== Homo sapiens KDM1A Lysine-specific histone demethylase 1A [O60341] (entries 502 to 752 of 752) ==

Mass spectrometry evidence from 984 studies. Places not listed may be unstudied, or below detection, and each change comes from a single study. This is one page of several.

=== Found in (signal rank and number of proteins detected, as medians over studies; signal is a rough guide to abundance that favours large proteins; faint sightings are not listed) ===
- Caki-1 cells; no. 2100 of 3400 (1 study)
- HCT-15 cells; no. 2700 of 5400 (1 study)
- MRC-5 cells; no. 2800 of 5900 (1 study)
- CD8+ CAR-T cells; no. 2900 of 6400 (1 study)
- A1847 cells; no. 2400 of 4400 (1 study)
- HUVEC; no. 3000 of 6500 (5 studies, 2600 to 3500)
- cancer-associated fibroblasts; no. 3000 of 6700 (2 studies, 2200 to 3800)
- ACHN cells; no. 2200 of 3400 (1 study)
- hepatic stellate cells; no. 3000 of 6400 (1 study)
- ERα-CALUX cells; no. 2600 of 4700 (1 study)
- liver; no. 2800 of 5800 (4 studies, 2600 to 4100)
- CD8+ T cells; no. 2000 of 2900 (1 study)
- pancreatic islets; no. 3100 of 6900 (1 study)
- QH cells; no. 2200 of 3500 (1 study)
- BT40 cells; no. 2500 of 4600 (1 study)
- kidney tubulointerstitium; no. 3100 of 6800 (1 study)
- pelvis; no. 2800 of 5400 (1 study)
- nasal epithelium ALI culture (Homo sapiens with Severe acute respiratory syndrome coronavirus 2); no. 2500 of 4300 (1 study)
- ABC-1 cells; no. 2200 of 3300 (1 study)
- KGN cells; no. 2400 of 4100 (3 studies, 1900 to 3000)
- H1975 cells; no. 2100 of 3000 (1 study)
- breast; no. 3100 of 6600 (2 studies, 1500 to 4700)
- lung tumor; no. 2600 of 4700 (3 studies, 1800 to 3400)
- MRC-5 cells (Homo sapiens with Simian adenovirus Y25 with Severe acute respiratory syndrome coronavirus 2); no. 2900 of 5900 (1 study)
- brain; no. 3000 of 6300 (1 study)
- nasal epithelium ALI culture; no. 2500 of 4300 (1 study)
- brain endothelial cells; no. 3500 of 8500 (1 study)
- IMR-90 cells; no. 3300 of 7500 (1 study)
- bronchial epithelial cells; no. 2600 of 4600 (2 studies, 2300 to 2900)
- low-density neutrophils; no. 2200 of 3200 (1 study)
- 3D bone model; no. 2200 of 3300 (1 study)
- hepatic progenitor cells; no. 2300 of 3400 (1 study)
- Burkitt lymphoma tumor; no. 2700 of 4900 (1 study)
- vertebra bone marrow; no. 2900 of 5400 (1 study)
- LX-2 cells; no. 3400 of 7300 (2 studies, 3000 to 3700)
- exocrine pancreas parenchyma; no. 3000 of 5900 (1 study)
- SQ20B cells; no. 2200 of 3200 (1 study)
- pancreas; no. 3100 of 6200 (3 studies, 2400 to 4100)
- cultured adipocytes; no. 3100 of 6000 (1 study)
- bronchial epithelial cells (Homo sapiens with Severe acute respiratory syndrome coronavirus 2); no. 2900 of 5400 (1 study)
- thyroid gland; no. 2600 of 4100 (2 studies, 2500 to 2700)
- iPSC-derived midbrain dopaminergic neurons; no. 3300 of 6800 (2 studies, 2700 to 3900)
- A431/CCKBR cells; no. 2400 of 3500 (1 study)
- hepatocytes; no. 2900 of 5200 (2 studies, 2600 to 3200)
- oral squamous cell carcinoma; no. 2700 of 4600 (1 study)
- HBEC3-KT cells; no. 2700 of 4600 (1 study)
- monocyte-derived mature dendritic cells (Homo sapiens with Human alphaherpesvirus 2); no. 2500 of 3800 (1 study)
- subcutaneous adipose tissue; no. 2500 of 3900 (1 study)
- colorectal adenoma; no. 2900 of 5200 (2 studies, 2900 to 3000)
- skin fibroblasts; no. 2700 of 4500 (6 studies, 1700 to 4400)
- transplanted colon organoids; no. 2800 of 4700 (1 study)
- synovial membrane; no. 3400 of 7000 (1 study)
- neutrophils; no. 2600 of 3900 (2 studies, 1800 to 3500)
- LGG275 astrocytoma cells; no. 3000 of 5300 (1 study)
- bronchial epithelial cells (Homo sapiens with Severe acute respiratory syndrome-related coronavirus); no. 3100 of 5400 (1 study)
- aortic endothelial cells; no. 3900 of 8600 (1 study)
- metastatic pancreatic ductal adenocarcinoma tumor; no. 3500 of 7000 (1 study)
- esophagus; no. 3200 of 5900 (2 studies, 2300 to 4100)
- bone marrow stromal stem cells; no. 2500 of 3700 (1 study)
- 143B cells; no. 2800 of 4500 (1 study)
- OKF6/TERT1 cells; no. 2700 of 4100 (1 study)
- monocyte-derived mature dendritic cells; no. 2600 of 3800 (1 study)
- dental pulp stem cells; no. 2800 of 4400 (1 study)
- intermediate monocytes; no. 2700 of 4100 (1 study)
- pancreatic tumor; no. 3900 of 8200 (2 studies, 3300 to 4400)
- lung endothelial cells; no. 3900 of 8500 (1 study)
- proximal tubular epithelial cells; no. 3400 of 6400 (1 study)
- colorectal tumor; no. 3800 of 8000 (2 studies, 3800 to 3900)
- blood neutrophils; no. 3000 of 4800 (2 studies, 2900 to 3000)
- kidney endothelial cells; no. 4000 of 8500 (1 study)
- CHME3 cells; no. 2600 of 3800 (1 study)
- dermal fibroblasts; no. 3400 of 6200 (4 studies, 2000 to 3700)
- endothelial colony forming cells; no. 4000 of 8300 (1 study)
- brain microvascular endothelial cells; no. 3200 of 5300 (3 studies, 3200 to 3700)
- cholangiocytes; no. 3800 of 7500 (1 study)
- colon; no. 2900 of 4400 (3 studies, 2400 to 3000)
- adrenal gland; no. 3600 of 6900 (2 studies, 2900 to 4400)
- skull; no. 3100 of 5100 (1 study)
- liver endothelial cells; no. 4100 of 8400 (1 study)
- jejunal mucosa; no. 3600 of 6400 (1 study)
- cardiac endothelial cells; no. 4100 of 8400 (1 study)
- exocrine pancreas; no. 3700 of 6700 (1 study)
- CD4+CCR6+ T cells; no. 3200 of 5000 (1 study)
- monocyte-derived macrophages; no. 3500 of 5800 (4 studies, 2500 to 4000)
- microglia; no. 3900 of 7200 (1 study)
- vertebra; no. 3600 of 5700 (1 study)
- bile duct; no. 3200 of 4600 (1 study)
- blood outgrowth endothelial cells; no. 4300 of 8300 (1 study)
- CD4+ CAR-T cells; no. 3400 of 5100 (1 study)
- differentiated neural progenitor cells; no. 3700 of 5900 (1 study)
- interventricular septum; no. 3700 of 5400 (1 study)
- RCC4 cells; no. 4000 of 6300 (1 study)
- pancreatic stroma; no. 3700 of 5300 (1 study)
- anterior lens capsule; no. 3800 of 5500 (1 study)
- liver spheroids; no. 3900 of 5900 (1 study)
- valve interstitial cells; no. 4500 of 7600 (1 study)
- jejunal enterocytes; no. 4000 of 6200 (1 study)
- SK-MEL-2 cells; no. 4200 of 6600 (1 study)
- colon goblet cells; no. 4500 of 6800 (1 study)
- prefrontal cortex; no. 5500 of 8500 (1 study)

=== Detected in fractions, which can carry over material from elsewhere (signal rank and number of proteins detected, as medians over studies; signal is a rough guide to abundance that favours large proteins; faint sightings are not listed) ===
- KBM-7 cells, chromatin; no. 340 of 3200 (1 study)
- HEK293 cells, chromatin; no. 430 of 4500 (1 study)
- HEK293F cells, nucleus; no. 580 of 5100 (1 study)
- naive pluripotent stem cells, chromatin; no. 610 of 5600 (1 study)
- RPE1 cells, chromatin; no. 570 of 4600 (1 study)
- HAP1 cells, nucleus; no. 450 of 2400 (1 study)
- REH cells, nucleus; no. 350 of 1400 (1 study)
- Huh7 cells, nucleus; no. 620 of 4200 (1 study)
- Jurkat cells, extracellular vesicles; no. 390 of 1600 (1 study)
- fibroblasts, nucleus (Homo sapiens with Murine respirovirus); no. 850 of 6600 (1 study)
- fibroblasts, nucleus; no. 880 of 6600 (1 study)
- U2OS cells, chromatin; no. 660 of 3600 (2 studies, 530 to 790)
- HCT116 cells, nucleus; no. 680 of 3700 (2 studies, 560 to 800)
- kidney organoids, cellular fraction; no. 720 of 4100 (1 study)
- K562 cells, NP-40-soluble fraction; no. 840 of 5400 (1 study)
- C-33 A cells, cytoplasm; no. 570 of 2300 (1 study)
- BLaER1 cells, chromatin; no. 940 of 4800 (1 study)
- foreskin fibroblasts, nucleus; no. 990 of 4500 (1 study)
- BEAS-2B cells, nucleus; no. 910 of 3600 (1 study)
- rhabdomyosarcoma cells, membranes; no. 1100 of 4500 (1 study)
- iPSC-derived cortical neurons, insoluble fraction; no. 960 of 3200 (1 study)
- SU-DHL-5 cells, chromatin; no. 990 of 3400 (1 study)
- kidney organoids, extracellular matrix; no. 1000 of 3500 (1 study)
- HEK293 cells, nucleoplasm; no. 1200 of 4000 (1 study)
- LNCaP cells, extracellular vesicles; no. 1100 of 3800 (1 study)
- Huh7 cells, cytoplasm; no. 1400 of 5700 (1 study)
- neuroblastoma xenograft, plasma membrane; no. 1300 of 4400 (1 study)
- PC-3 cells, membranes; no. 1400 of 4600 (1 study)

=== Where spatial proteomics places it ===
- nucleus; U2OS cells, NCI-H1568 cells, NCI-H1975 cells, NCI-H2009 cells, NCI-H727 cells, Flp-In 293 cells, liver, HEK293 cells, SGBS adipocytes, SGBS preadipocytes, THP-1 cells, CFBE41o- cells

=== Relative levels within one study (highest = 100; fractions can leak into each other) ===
- embryoid bodies 100, induced pluripotent stem cells 97, foreskin fibroblasts 44
- induced pluripotent stem cells 100, RKO cells 54, HT-29 cells 49
- embryoid bodies 100, embryonic stem cells 92, foreskin fibroblasts 53
- HEL92.1.7 cells 100, THP-1 cells 94, UT-7 cells 87, SET-2 cells 85, down to SD-1 cells 26
- A375 cells 100, RPMI-7951 cells 85, G-361 cells 62, SH-4 cells 61, down to SK-MEL-3 cells 39
- embryonic stem cells 100, 2102Ep cells 44, foreskin fibroblasts 6
- induced pluripotent stem cells 100, iPSC-derived endothelial cells 17, HUVEC 8
- Jurkat cells 100, SK-N-AS cells 55, CAL-33 cells 51, HEK293T cells 45
- HepG2 cells 100, HuH-6 cells 97, Huh7 cells 95, HuH-1 cells 86, down to SNU-387 cells 42
- MCF7 cells 100, Jurkat cells 87, K562 cells 82, NCI-H2030 cells 75, down to SK-MEL-2 cells 43
- Panc 10.05 cells 100, MIA PaCa-2 cells 100, PANC-1 cells 70, HPAC cells 63, down to SW1990 cells 39
- K562 cells 100, Jurkat cells 92, HepG2 cells 39, A549 cells 38, down to U2OS cells 18
- HepG2 cells 100, Huh-6 cells 97, Huh7 cells 95, HuH-1 cells 86, down to SNU-387 cells 42
- GIN8 cells 100, GIN31 cells 66, GIN28 cells 62, astrocytes 48
- A2780 cells 100, NIH:OVCAR-3 cells 60, IGROV1 cells 54, OVSAHO cells 45, down to SK-OV-3 cells 30
- fractions of neural stem cells: nucleus 100, whole 34, cytosol 22
- fractions of HEK293T cells: SEC61b-positive ER membrane vesicles 100, microsomes 52, whole 44
- fractions of MDA-MB-231 cells: small extracellular vesicles 100, large extracellular vesicles 41, blebbisomes 22, motile vesicles 21

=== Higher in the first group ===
- human A1847 ovarian cancer cells; thalidomide-degrader-resistant vs parental: 1.5× (n=4)
- human C3A hepatocellular carcinoma cells; 3D culture vs 2D culture: 1.7× (n=3)
- brain microvessels isolated from post-mortem human cortex; development group (neonates and infants) vs children and adults: 1.9× (n=10)
- crude chromatin fraction of human HEK293 cells; heat shock vs control: 1.9× (n=3)
- crude chromatin fraction of human HEK293 cells; heat shock followed by recovery vs control: 1.6× (n=3)
- human HEK293T cells; MG132 vs DMSO in complete medium: 1.9× (n=4)
- human HEK293T cells; MG132 vs DMSO in cysteine-free medium: 2.4× (n=4)
- human HEK293T cells; MLN4924 vs DMSO in cysteine-free medium: 1.9× (n=4)
- human hematopoietic stem cells cultured ex vivo; day 11 vs day 7 of culture: 1.8× (n=4)
- hepatic progenitor cells (day 9 of differentiation) derived from human embryonic stem cells; HNF4A DNA-binding domain deletion vs wild type, at day 9: 1.6× (n=4)
- human HFF-1 foreskin fibroblasts; HCMV infection (72 h) vs mock, in wild-type cells: 1.5× (n=4)
- human induced pluripotent stem cells 201B7 vs human dermal fibroblasts HDF1388 in culture; iPSC 201B7 vs parental dermal fibroblasts: 5.9× (n=3)
- human NGN3-inducible iPSC-derived neurons (NGN3m line) differentiated in culture; day 1 vs day 0 of doxycycline-induced NGN3 differentiation: 1.5× (n=3)
- human NGN3-inducible iPSC-derived neurons (NGN3m line) differentiated in culture; day 3 vs day 0 of doxycycline-induced NGN3 differentiation: 1.7× (n=3)
- human NGN3-inducible iPSC-derived neurons (NGN3m line) differentiated in culture; day 5 vs day 0 of doxycycline-induced NGN3 differentiation: 1.6× (n=3)
- liver tissue from patients with hepatocellular carcinoma; hepatocellular carcinoma tumor vs adjacent non-tumor tissue: 2.9× (n=124)
- liver tissue of hepatocellular carcinoma patients; hepatocellular carcinoma tumor vs matched adjacent non-tumor tissue: 2.3× (n=8)
- formalin-fixed paraffin-embedded liver tissue from patients with hepatocellular carcinoma; lymphocyte-rich hepatocellular carcinoma vs adjacent normal tissue: 2.4× (n=13)
- early-stage non-small cell lung cancer tumours; large cell neuroendocrine carcinoma vs adenocarcinoma: 1.6× (n=10)
- extracellular vesicles secreted by human MOLM-14 acute myeloid leukemia cells; 100 nM crenolanib vs DMSO control: 1.4× (n=3)
- extracellular vesicles secreted by human MOLM-14 acute myeloid leukemia cells; 10 nM crenolanib plus 50 nM HPI-1 vs DMSO control: 1.4× (n=3)
- formalin-fixed paraffin-embedded pancreas tissue from people; pancreatoblastoma vs acinar cell carcinoma: 1.7× (n=10)

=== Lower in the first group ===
- BRAF-inhibitor-resistant human A375R melanoma cells selected with PLX4032; CR-1-31-B (10 nM, 36 h) vs DMSO: 1.5× (n=4)
- human A549 cells; PR8 virus with NS1 F103/M106 infection vs mock: 1.7× (n=6)
- human A549 lung adenocarcinoma cells; bleomycin (60 ug/mL, 72 h) vs DMSO control: 1.5× (n=5)
- human A673 Ewing sarcoma cells with doxycycline-inducible EWSR1-FLI1 shRNA; doxycycline-induced EWSR1-FLI1 knockdown vs untreated: 1.7× (n=3)
- 10-week cortical organoids differentiated from human induced pluripotent stem cells vs human induced pluripotent stem cells (UCLiOO017-A-1 line); cortical organoids (BrainPhys medium) vs undifferentiated iPSCs: 1.6× (n=3)
- conditioned medium of human DiFi colorectal cancer cells; 3D bioreactor vs 2D plate culture, supermeres: 14× (n=3)
- FACS-sorted erythroid cells from in vitro differentiation of human CD34+ hematopoietic stem and progenitor cells; orthochromatic stage vs polychromatophilic stage: 1.6× (n=4)
- human EW-1 Ewing sarcoma cells with doxycycline-inducible EWSR1-FLI1 shRNA; doxycycline-induced EWSR1-FLI1 knockdown vs untreated: 1.6× (n=3)
- lysosomes purified from human HEK293T cells; LYSET knockout vs wild type: 4.6× (n=3)
- human induced pluripotent stem cells undergoing hepatogenic differentiation; day 12 of hepatogenic differentiation vs day 0 undifferentiated: 3.5× (n=4)
- human induced pluripotent stem cells undergoing hepatogenic differentiation; day 12 of HC3X differentiation vs day 0 undifferentiated: 3.4× (n=4)
- human HFFF-TERT telomerase-immortalised foreskin fibroblasts; MVA infection with cytosine arabinoside (18 h) vs mock-infected: 1.3× (n=2)
- human hTERT RPE-1 retinal pigment epithelial cells; ionizing radiation-induced senescence vs proliferating cells: 2.9× (n=4)
- human imBMEP-A immortalized bone marrow erythroid progenitor cells; day 7 vs day 0 of differentiation: 41× (n=8)
- proliferative early-passage human IMR90 lung fibroblasts; Inflachromene (5 days) vs untreated: 1.9× (n=3)
- proliferative early-passage human IMR90 lung fibroblasts; serum starvation (0.01% FBS, 1 day) vs complete medium: 1.5× (n=3)
- induced hepatocytes differentiated from human iPSCs in culture vs human induced pluripotent stem cells; induced hepatocytes vs iPSCs, both control: 2.1× (n=5)
- human hiPSC-derived Ngn2-induced neurons vs human hiPSCs; Ngn2-induced neurons (18 days) vs hiPSCs: 2.3× (n=2)
- human iPSC-derived NGN2-induced glial-free excitatory neurons (igNeurons) differentiated from iPSCs; 9 days of differentiation vs undifferentiated iPSCs: 1.6× (n=3)
- human iPSC-derived NGN2-induced glial-free excitatory neurons (igNeurons) differentiated from iPSCs; day 40 neurons vs undifferentiated iPSCs: 4.5× (n=3)
- human iPSC-derived cells carrying doxycycline-inducible NGN2, cultured feeder-free; day 14 of neuronal induction vs undifferentiated iPSCs: 1.6× (n=3)
- human iPSC-derived cardiomyocytes; day 60 vs day 5 of maturation, wild type: 4.3× (n=3)
- human iPSC-derived cardiomyocytes; day 60 vs day 5 of maturation, cTnC D65A mutant: 2.9× (n=3)
- human iPSC-derived endothelial cells vs human induced pluripotent stem cells; iPSC-derived endothelial cells (day 21) vs undifferentiated iPSCs: 5.5× (n=3)
- human induced pluripotent stem cells differentiated into keratinocytes in culture; day 17 of differentiation vs day 0: 1.8× (n=5)
- human KOLF2.1J iPSCs differentiated into neurons in culture; day 14 of neuronal differentiation vs undifferentiated iPSCs: 1.9× (n=5)
- human KOLF2.1J iPSCs differentiated into neurons in culture; day 21 of neuronal differentiation vs undifferentiated iPSCs: 1.9× (n=5)
- human KOLF2.1J iPSCs differentiated into neurons in culture; day 28 of neuronal differentiation vs undifferentiated iPSCs: 2.3× (n=5)
- human Ff-I01 iPSCs differentiated into hepatocyte-like cells in 2D culture; day 13 of differentiation vs day 0 iPSCs: 1.6× (n=3)
- human Ff-I01 iPSCs differentiated into hepatocyte-like cells in 2D culture; day 17 of differentiation vs day 0 iPSCs: 2.4× (n=2)
- human Ff-I01 iPSCs differentiated into hepatocyte-like cells in 2D culture; day 21 of differentiation vs day 0 iPSCs: 3.3× (n=3)
- human jejunal enteroids derived from adult stem cells; apical-out suspension culture vs Matrigel culture, both in differentiation medium for 6 days: 3× (n=4)
- NP-40-soluble proteins of human K562 cells; heat shock (0 h recovery) vs mock shock: 1.4× (n=3)
- NP-40-soluble proteins of human K562 cells; heat shock (1 h recovery) vs mock shock: 1.4× (n=3)
- NP-40-soluble proteins of human K562 cells; heat shock (2 h recovery) vs mock shock: 1.4× (n=3)
- NP-40-soluble proteins of human K562 cells; heat shock (3 h recovery) vs mock shock: 1.4× (n=3)
- human K562 cells; 10-fold excess cysteine vs complete medium (24 h): 1.6× (n=4)
- human LNCaP cells; compound T (48 h) vs DMSO: 1.6× (n=3)
- human MDA-MB-231 breast cancer cells; palbociclib (7 days) vs DMSO, in serum-containing medium: 1.8× (n=2)
- human MDA-MB-231 breast cancer cells; palbociclib (7 days) vs DMSO, serum-free medium for the last 24 h: 1.8× (n=3)
- human MHH-ES-1 Ewing sarcoma cells with doxycycline-inducible EWSR1-FLI1 shRNA; doxycycline-induced EWSR1-FLI1 knockdown vs untreated: 1.8× (n=3)
- primary human myotubes differentiated in culture from skeletal muscle myoblasts in serum-free medium; day 10 vs day 1 of differentiation, with IGF1: 2.1× (n=4)
- pancreatic cells differentiated in vitro from human embryonic stem cell line HUES8; day 59 duct-like organoids vs day 13 pancreatic progenitors: 1.4× (n=3)
- human RD-ES Ewing sarcoma cells with doxycycline-inducible EWSR1-FLI1 shRNA; doxycycline-induced EWSR1-FLI1 knockdown vs untreated: 1.6× (n=3)
- human ReNcell neural stem cells differentiated into neurons; day 8 vs day 0 of neuronal induction, 2D culture: 1.6× (n=2)
- human ReNcell neural stem cells differentiated into neurons; day 18 vs day 0 of neuronal induction, 2D culture: 1.9× (n=2)
- in vitro differentiated human SGBS adipocytes; 10 µM TBBPA vs DMSO (8 days): 1.8× (n=4)
- human SH-SY5Y neuroblastoma cells; FT671 vs DMSO, undifferentiated: 1.8× (n=3)
- human SH-SY5Y neuroblastoma cells; differentiation for 10 days vs undifferentiated, wild type: 2× (n=3)
- culture supernatant of human THP-1 cells; TNF plus cycloheximide (4 h) vs before treatment: 2.4× (n=4)
- PMA-differentiated human THP-1 macrophages vs human THP-1 cells; PMA-differentiated M0 macrophages vs undifferentiated THP-1 monocytes: 2× (n=3)
- human WERI-RB1 retinoblastoma cells; etoposide-resistant WERI-ETOR vs parental WERI-RB1: 1.6× (n=5)
- human WI-38 fibroblast cells; aging vs control: 2.2×

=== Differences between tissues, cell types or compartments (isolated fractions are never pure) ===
- Homo sapiens; embryonal carcinoma cells vs foreskin fibroblasts: 7.1× higher (n=3)
- Homo sapiens; cancer-associated fibroblasts vs cancer cell lines: 1.7× lower (n=3)
- Homo sapiens CD4+ T cells; nucleus vs cytosol, resting cells: 3× higher (n=3)
- cortical brain tissue of healthy adult humans; isolated cerebral vessels vs bulk cortical tissue: 3× higher (n=4)
- Homo sapiens cultured cells; nucleus vs cytoplasm in mock-infected cells: 2.9× higher (n=4)
- Homo sapiens; embryonic stem cells vs foreskin fibroblasts: 16× higher (n=3)
- Homo sapiens; fibroblasts vs iPSCs: 2.2× lower (n=3)
- Homo sapiens; foreskin fibroblasts vs H9 embryonic stem cells: 1.7× lower (n=3)
- Homo sapiens; foreskin fibroblasts vs HS980 embryonic stem cells: 1.7× lower (n=3)
- Homo sapiens foreskin fibroblasts; nuclear vs cytoplasmic fraction, mock-infected: 9.9× higher (n=3)
- Homo sapiens HEK293F cells; nuclear fraction vs cytoplasmic fraction: 13× higher (n=4)
- Homo sapiens; HT-29 cells vs iPSCs: 2× lower (n=3)
- Homo sapiens; HUVECs vs iPSCs: 9.9× lower (n=3)
- Homo sapiens iPSC-derived cortical neurons; neurites vs somata, wild-type ZNF804A: 1.8× lower (n=5)
- sorted cells of the IDH1-mutant astrocytoma-derived line LGG275 after growth factor withdrawal; CD44-negative GLAST-negative oligodendrocyte-like cells vs CD44-positive GLAST-positive astrocyte-like cells: 2.1× higher (n=3)
- Homo sapiens; liver sinusoidal endothelial cells vs hepatocytes: 2.3× higher (n=3)
- Homo sapiens; MCF-7 vs HEK293 cells: 1.6× higher (n=3)
- extracellular vesicles from human MDA-MB-231 breast cancer cells; MoVes vs small EVs: 4.6× lower (n=3)
- human neural stem cells; nucleus vs whole cell input: 3× higher (n=4)
- human neural stem cells; nucleus vs cytosol: 4.5× higher (n=4)
- Homo sapiens; RKO cells vs iPSCs: 1.8× lower (n=3)

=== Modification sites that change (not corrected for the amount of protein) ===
- S131 phosphorylation (O60341): human RPE1 epithelial cells; DYRK1B-SFB overexpression (doxycycline, 36 h) vs DYRK1B control line: 1.3× lower (n=2)
- S166 phosphorylation (O60341): human retinal pigment epithelial cells; okadaic acid vs untreated: 1.3× lower (n=3)
- S166 phosphorylation (O60341): human RPE1 epithelial cells; DYRK1B-SFB overexpression (doxycycline, 36 h) vs DYRK1B control line: 1.7× higher (n=2)
- S80 phosphorylation (O60341): human DLD-1 cells; 10% serum (10 min) vs untreated: 20× higher (n=4)
- S849 phosphorylation (O60341): human RPE1 epithelial cells; DYRK1B-SFB overexpression (doxycycline, 36 h) vs DYRK1B control line: 1.3× lower (n=2)
- S849 phosphorylation (O60341): differentiated human SGBS adipocytes at day 12 vs human SGBS preadipocytes; differentiated adipocytes (solvent) vs preadipocytes: quantified only in preadipocytes (n=4)
- T841 phosphorylation (O60341): human RPE-1 retinal pigment epithelial cells; DYRK1A(WT)-SFB overexpression vs parental: 3.1× higher (n=4)
- T841 phosphorylation (O60341): human RPE-1 retinal pigment epithelial cells; kinase-dead DYRK1A(K188R)-SFB vs wild-type DYRK1A-SFB overexpression: 3.8× lower (n=4)